== Pseudomonas putida Enoyl-CoA hydratase, R-specific (phaJ1) ==

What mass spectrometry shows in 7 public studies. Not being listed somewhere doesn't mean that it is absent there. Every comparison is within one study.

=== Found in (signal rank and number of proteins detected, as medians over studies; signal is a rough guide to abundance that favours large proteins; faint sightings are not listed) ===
cultured cells	no. 700 of 1800 (7 studies, 590 to 830)

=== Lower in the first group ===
acetate vs glucose as carbon source — Pseudomonas putida KT2440 wild-type strain cultures — 5.7x (n=3)
acetate-evolved clone vs parental strain, both grown in 100 mM acetate — genome-reduced Pseudomonas putida KT2440 SEM1.4 cells grown on acetate minimal medium — 3.5x (n=4)
gacA E197K and fabB L77P double mutant vs parental strain, both grown in 100 mM acetate — genome-reduced Pseudomonas putida KT2440 SEM1.4 cells grown on acetate minimal medium — 1.6x (n=4)